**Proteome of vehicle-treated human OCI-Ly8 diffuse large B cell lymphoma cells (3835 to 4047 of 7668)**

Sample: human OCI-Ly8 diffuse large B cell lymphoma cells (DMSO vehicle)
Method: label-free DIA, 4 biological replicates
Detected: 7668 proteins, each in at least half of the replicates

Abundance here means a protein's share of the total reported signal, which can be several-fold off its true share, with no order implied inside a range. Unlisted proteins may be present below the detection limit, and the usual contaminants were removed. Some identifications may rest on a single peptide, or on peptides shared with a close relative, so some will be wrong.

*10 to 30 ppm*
ABHD12 (Lysophosphatidylserine lipase ABHD12)
ACADVL (Very long-chain specific acyl-CoA dehydrogenase, mitochondrial)
ACBD6 (Acyl-CoA-binding domain-containing protein 6)
ACTR10 (Actin-related protein 10)
AKIRIN2 (Akirin-2)
APOL3 (Apolipoprotein L3)
ARID2 (AT-rich interactive domain-containing protein 2)
ARID4A (AT-rich interactive domain-containing protein 4A)
ARK2N (Protein ARK2N)
ASDURF (ASNSD1 upstream open reading frame protein)
BARD1 (BRCA1-associated RING domain protein 1)
BCL2L13 (Bcl-2-like protein 13)
BEND3 (BEN domain-containing protein 3)
BIN1 (Myc box-dependent-interacting protein 1)
BRAP (BRCA1-associated protein)
BRAT1 (Integrator complex assembly factor BRAT1)
BUB1 (Mitotic checkpoint serine/threonine-protein kinase BUB1)
CAMK2G/CAMK2B (Calcium/calmodulin-dependent protein kinase type II subunit gamma)
CASC3 (Protein CASC3)
CASP1 (Caspase-1)
CCDC167 (Coiled-coil domain-containing protein 167)
CD19 (B-lymphocyte antigen CD19)
CD320 (CD320 antigen)
CERT1 (Ceramide transfer protein)
CHD1 (Chromodomain-helicase-DNA-binding protein 1)
CHTF18 (Chromosome transmission fidelity protein 18 homolog)
CHUK (Inhibitor of nuclear factor kappa-B kinase subunit alpha)
CIT (Citron Rho-interacting kinase)
CMBL (Carboxymethylenebutenolidase homolog)
COASY (Bifunctional coenzyme A synthase)
COBLL1 (Cordon-bleu protein-like 1)
COMMD3 (COMM domain-containing protein 3)
COX16 (Cytochrome c oxidase assembly protein COX16 homolog, mitochondrial)
CPNE2 (Copine-2)
CPTP (Ceramide-1-phosphate transfer protein)
CTSA (Lysosomal protective protein)
CUTA (Protein CutA)
CXorf38 (Uncharacterized protein CXorf38)
DCTD (Deoxycytidylate deaminase)
DHPS (Deoxyhypusine synthase)
DNA2 (DNA replication ATP-dependent helicase/nuclease DNA2)
DNAJB2 (DnaJ homolog subfamily B member 2)
DPH5 (Diphthine methyl ester synthase)
DPY19L1 (Protein C-mannosyl-transferase DPY19L1)
DTNBP1 (Dysbindin)
EHBP1L1 (EH domain-binding protein 1-like protein 1)
EHMT2 (Histone-lysine N-methyltransferase EHMT2)
ENY2 (Transcription and mRNA export factor ENY2)
ERC1 (ELKS/Rab6-interacting/CAST family member 1)
ERG28 (Ergosterol biosynthetic protein 28 homolog)
ERI3 (ERI1 exoribonuclease 3)
ERMP1 (Endoplasmic reticulum metallopeptidase 1)
ESPL1 (Separin)
ETV6 (Transcription factor ETV6)
EXOC1 (Exocyst complex component 1)
EXOC7 (Exocyst complex component 7)
F11R (Junctional adhesion molecule A)
FAM210A (Protein FAM210A)
FBXO45 (F-box/SPRY domain-containing protein 1)
FNTA (Protein farnesyltransferase/geranylgeranyltransferase type-1 subunit alpha)
FOCAD (Focadhesin)
GALNT1 (Polypeptide N-acetylgalactosaminyltransferase 1)
GALNT11 (Polypeptide N-acetylgalactosaminyltransferase 11)
GEMIN2 (Gem-associated protein 2)
GK (Glycerol kinase)
GLRX (Glutaredoxin-1)
GSE1 (Genetic suppressor element 1)
GSTM1/GSTM5 (Glutathione S-transferase Mu 1)
HAUS1 (HAUS augmin-like complex subunit 1)
HEXB (Beta-hexosaminidase subunit beta)
HRAS (GTPase HRas)
HSDL1 (Inactive hydroxysteroid dehydrogenase-like protein 1)
IFT25 (Intraflagellar transport protein 25 homolog)
IFT27 (Intraflagellar transport protein 27 homolog)
IKZF2 (Zinc finger protein Helios)
IL10RB (Interleukin-10 receptor subunit beta)
IMMP2L (Mitochondrial inner membrane protease subunit 2)
IMPA2 (Inositol monophosphatase 2)
INTS1 (Integrator complex subunit 1)
INTS11 (Integrator complex subunit 11)
ISOC2 (Isochorismatase domain-containing protein 2)
ISY1 (Pre-mRNA-splicing factor ISY1 homolog)
JAK1 (Tyrosine-protein kinase JAK1)
KIDINS220 (Kinase D-interacting substrate of 220 kDa)
KNTC1 (Kinetochore-associated protein 1)
LANCL2 (LanC-like protein 2)
LDB1/LDB2 (LIM domain-binding protein 1)
LEMD2 (LEM domain-containing protein 2)
LPCAT1 (Lysophosphatidylcholine acyltransferase 1)
LUC7L3 (Luc7-like protein 3)
LY75 (Lymphocyte antigen 75)
MAK16 (Protein MAK16 homolog)
MAP3K7 (Mitogen-activated protein kinase kinase kinase 7)
MAP4K2 (Mitogen-activated protein kinase kinase kinase kinase 2)
MARF1 (Meiosis regulator and mRNA stability factor 1)
MCAM (Cell surface glycoprotein MUC18)
MDP1 (Magnesium-dependent phosphatase 1)
MED17 (Mediator of RNA polymerase II transcription subunit 17)
MED6 (Mediator of RNA polymerase II transcription subunit 6)
METTL3 (N(6)-adenosine-methyltransferase catalytic subunit METTL3)
MGME1 (Mitochondrial genome maintenance exonuclease 1)
Mgu (Uroporphyrinogen-III synthase)
MICOS13 (MICOS complex subunit MIC13)
MIEN1 (Migration and invasion enhancer 1)
MIS18BP1 (Mis18-binding protein 1)
MORC3 (MORC family CW-type zinc finger protein 3)
MORF4L2 (Mortality factor 4-like protein 2)
MSL2 (E3 ubiquitin-protein ligase MSL2)
MTFP1 (Mitochondrial fission process protein 1)
MTIF3 (Translation initiation factor IF-3, mitochondrial)
MTM1 (Myotubularin)
MYEF2 (Myelin expression factor 2)
NCAPH2 (Condensin-2 complex subunit H2)
NCOA7 (Nuclear receptor coactivator 7)
NDUFAF3 (NADH dehydrogenase [ubiquinone] 1 alpha subcomplex assembly factor 3)
NECAP2 (Adaptin ear-binding coat-associated protein 2)
NHLRC2 (NHL repeat-containing protein 2)
NIBAN2 (Protein Niban 2)
NIPBL (Nipped-B-like protein)
NSMCE3 (Non-structural maintenance of chromosomes element 3 homolog)
NT5DC2 (5'-nucleotidase domain-containing protein 2)
NUDT16 (U8 snoRNA-decapping enzyme)
NUDT8 (Mitochondrial coenzyme A diphosphatase NUDT8)
NUSAP1 (Nucleolar and spindle-associated protein 1)
ORMDL2/ORMDL1/ORMDL3 (ORM1-like protein 2)
PAK4 (Serine/threonine-protein kinase PAK 4)
PANK4 (4'-phosphopantetheine phosphatase)
PEX3 (Peroxisomal biogenesis factor 3)
PGGT1B (Geranylgeranyl transferase type-1 subunit beta)
PI4K2B (Phosphatidylinositol 4-kinase type 2-beta)
PIP5K1A (Phosphatidylinositol 4-phosphate 5-kinase type-1 alpha)
PJA2 (E3 ubiquitin-protein ligase Praja-2)
PLIN2 (Perilipin-2)
PNPLA2 (Patatin-like phospholipase domain-containing protein 2)
POGK (Pogo transposable element with KRAB domain)
POLR2G (DNA-directed RNA polymerase II subunit RPB7)
POLR3A (DNA-directed RNA polymerase III subunit RPC1)
PRC1 (Protein regulator of cytokinesis 1)
PROSER2 (Proline and serine-rich protein 2)
PRPF39 (Pre-mRNA-processing factor 39)
PRXL2A (Peroxiredoxin-like 2A)
PTBP2 (Polypyrimidine tract-binding protein 2)
RAB4A (Ras-related protein Rab-4A)
RAB9A/RAB9B (Ras-related protein Rab-9A)
RABEP2 (Rab GTPase-binding effector protein 2)
RABIF (Guanine nucleotide exchange factor MSS4)
RABL3 (Rab-like protein 3)
RACGAP1 (Rac GTPase-activating protein 1)
RBM19 (Probable RNA-binding protein 19)
RCOR1 (REST corepressor 1)
RDH14 (Retinol dehydrogenase 14)
RFWD3 (E3 ubiquitin-protein ligase RFWD3)
RIOX1 (Ribosomal oxygenase 1)
RNASEL (2-5A-dependent ribonuclease)
RNF14 (E3 ubiquitin-protein ligase RNF14)
RNF214 (RING finger protein 214)
RPS19BP1 (Active regulator of SIRT1)
RPS6KB1 (Ribosomal protein S6 kinase beta-1)
RPUSD2 (Pseudouridylate synthase RPUSD2)
RRP36 (Ribosomal RNA processing protein 36 homolog)
RTF1 (RNA polymerase-associated protein RTF1 homolog)
RWDD2B (RWD domain-containing protein 2B)
RWDD4 (RWD domain-containing protein 4)
S1PR4 (Sphingosine 1-phosphate receptor 4)
SATB1 (DNA-binding protein SATB1)
SBNO1 (Protein strawberry notch homolog 1)
SC5D (Lathosterol oxidase)
SENP3 (Sentrin-specific protease 3)
SENP6 (Sentrin-specific protease 6)
SFSWAP (Splicing factor, suppressor of white-apricot homolog)
SH2D4A (SH2 domain-containing protein 4A)
SHC1 (SHC-transforming protein 1)
SHCBP1 (SHC SH2 domain-binding protein 1)
SIRT5 (NAD-dependent protein deacylase sirtuin-5, mitochondrial)
SKA3 (Spindle and kinetochore-associated protein 3)
SLC25A32 (Solute carrier family 25 member 32)
SLC39A3 (Zinc transporter ZIP3)
SMARCA2 (SWI/SNF-related matrix-associated actin-dependent regulator of chromatin subfamily A member 2)
SMYD3 (Histone-lysine N-methyltransferase SMYD3)
SNX17 (Sorting nexin-17)
SOS1 (Son of sevenless homolog 1)
SRSF11 (Serine/arginine-rich splicing factor 11)
STAMBPL1 (AMSH-like protease)
STX6 (Syntaxin-6)
SUDS3 (Sin3 histone deacetylase corepressor complex component SDS3)
SUGP1 (SURP and G-patch domain-containing protein 1)
TBC1D10B (TBC1 domain family member 10B)
TFAP4 (Transcription factor AP-4)
TFB2M (Dimethyladenosine transferase 2, mitochondrial)
THUMPD3 (tRNA (guanine(6)-N(2))-methyltransferase THUMP3)
TLR9 (Toll-like receptor 9)
TM9SF3 (Transmembrane 9 superfamily member 3)
TMEM126B (Complex I assembly factor TMEM126B, mitochondrial)
TMEM14C (Transmembrane protein 14C)
TNFAIP8L2 (Tumor necrosis factor alpha-induced protein 8-like protein 2)
TPRKB (EKC/KEOPS complex subunit TPRKB)
TRAPPC11 (Trafficking protein particle complex subunit 11)
TRIP12 (E3 ubiquitin-protein ligase TRIP12)
TRMT10A (tRNA methyltransferase 10 homolog A)
TSPO (Translocator protein)
TTI2 (TELO2-interacting protein 2)
TXNRD2 (Thioredoxin reductase 2, mitochondrial)
UAP1L1 (UDP-N-acetylhexosamine pyrophosphorylase-like protein 1)
UBAC1 (Ubiquitin-associated domain-containing protein 1)
USP15 (Ubiquitin carboxyl-terminal hydrolase 15)
WBP4 (WW domain-binding protein 4)
WDR11 (WD repeat-containing protein 11)
WDR47 (WD repeat-containing protein 47)
ZBTB8OS (Protein archease)
ZCCHC8 (Zinc finger CCHC domain-containing protein 8)
ZFPL1 (Zinc finger protein-like 1)
ZNG1A/ZNG1B/ZNG1C/… (Zinc-regulated GTPase metalloprotein activator 1A)
ZNHIT3 (Zinc finger HIT domain-containing protein 3)